Tssk6, Testis-specific serine/threonine-protein kinase 6 in Mus musculus [Q925K9]

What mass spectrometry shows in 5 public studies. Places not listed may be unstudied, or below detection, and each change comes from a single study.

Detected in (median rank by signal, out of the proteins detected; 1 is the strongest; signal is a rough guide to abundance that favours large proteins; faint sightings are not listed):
• sperm  no. 2000 of 4600 (2 studies, 1800 to 2200)
• testis  no. 2500 of 5100 (2 studies, 1100 to 3900)

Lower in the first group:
• testes of adult mice; Mov10l1 conditional knockout vs littermate control: quantified only in Control (n=5)